**Trypanosoma cruzi C4B63_31g85, Superoxide dismutase**

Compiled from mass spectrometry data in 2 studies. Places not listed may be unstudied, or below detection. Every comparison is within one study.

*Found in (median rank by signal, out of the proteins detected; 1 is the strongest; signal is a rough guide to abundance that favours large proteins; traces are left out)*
* cultured cells (Trypanosoma cruzi with Rattus norvegicus)	rank 200 of 3100 (1 study)
* cultured cells	rank 920 of 3200 (1 study)

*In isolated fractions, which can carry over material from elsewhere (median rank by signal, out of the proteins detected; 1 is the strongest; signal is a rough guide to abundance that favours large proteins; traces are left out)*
* cultured cells, soluble fraction	rank 450 of 2000 (1 study)

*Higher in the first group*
* Trypanosoma cruzi Sylvio X10 metacyclic trypomastigotes purified from culture vs Trypanosoma cruzi Sylvio X10 epimastigotes from axenic culture | metacyclic trypomastigotes vs epimastigotes | 2.1-fold (n=4)
* Trypanosoma cruzi Sylvio X10 amastigotes purified from infected H9-C2 cardiomyocyte cultures vs Trypanosoma cruzi Sylvio X10 epimastigotes from axenic culture | amastigotes vs epimastigotes | 4.1-fold (n=4)
* Trypanosoma cruzi Sylvio X10 cell culture-derived trypomastigotes from infected H9-C2 cardiomyocyte cultures vs Trypanosoma cruzi Sylvio X10 epimastigotes from axenic culture | cell-derived trypomastigotes vs epimastigotes | 2.5-fold (n=4)